## Bos taurus NDUFS1 (NADH-ubiquinone oxidoreductase 75 kDa subunit, mitochondrial)

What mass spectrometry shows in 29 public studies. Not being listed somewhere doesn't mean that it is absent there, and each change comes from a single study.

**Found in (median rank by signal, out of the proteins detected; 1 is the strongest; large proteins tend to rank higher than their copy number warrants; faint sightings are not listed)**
- arcuate nucleus — no. 140 of 4300 (1 study)
- kidney — no. 190 of 5200 (1 study)
- cerebral cortex — no. 98 of 1200 (1 study)
- rumen epithelium — no. 160 of 3000 (1 study)
- embryo — no. 130 of 1700 (1 study)
- testis — no. 290 of 4400 (1 study)
- 8-12 cell embryo — no. 190 of 1600 (1 study)
- 4-6 cell embryo — no. 240 of 1600 (1 study)
- sperm — no. 240 of 1700 (3 studies, 190 to 320)
- skeletal muscle — no. 190 of 940 (1 study)
- longissimus thoracis muscle — no. 160 of 600 (1 study)
- anterior pituitary — no. 470 of 3800 (1 study)
- myoblasts — no. 550 of 4800 (1 study)
- granulosa cells — no. 600 of 4100 (1 study)
- corpus luteum — no. 390 of 1700 (1 study)
- MDBK cells — no. 530 of 3100 (1 study)
- MDBK cells (Bos taurus with Caprine alphaherpesvirus 1) — no. 560 of 3100 (1 study)
- blastocyst — no. 510 of 2200 (2 studies, 220 to 800)
- cumulus cells — no. 570 of 2100 (1 study)
- peripheral blood lymphocytes — no. 600 of 1900 (1 study)
- oocytes — no. 500 of 840 (1 study)
- milk somatic cells — no. 760 of 1500 (1 study)
- endometrial epithelial cells — no. 860 of 1700 (1 study)
- soft palate epithelial cells (Bos taurus with Foot-and-mouth disease virus) — no. 1400 of 2400 (1 study)

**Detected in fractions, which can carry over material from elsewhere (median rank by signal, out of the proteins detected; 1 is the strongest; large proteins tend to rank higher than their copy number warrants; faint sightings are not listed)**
- heart, mitochondria — no. 21 of 3500 (1 study)
- retinal rod outer segment discs, membranes — no. 110 of 380 (1 study)
- rod outer segments, membranes — no. 320 of 2900 (1 study)
- liver, membranes — no. 250 of 1000 (1 study)
- oviduct, decellularized extracellular matrix — no. 410 of 2500 (1 study)
- ovarian medulla, decellularized extracellular matrix — no. 620 of 2200 (1 study)

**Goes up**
- corpus luteum of German Fleckvieh dairy cows; estrous cycle day 8-12 vs day 5-7: 1.7-fold (n=8)
- primary bovine myoblast lines derived from skeletal muscle and expanded in culture; conventional differentiation medium vs undifferentiated myoblasts in myoblast medium: 1.4-fold (n=2)

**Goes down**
- corpus luteum of German Fleckvieh dairy cows; pregnancy month >7 vs month 1-2: 3.7-fold (n=8)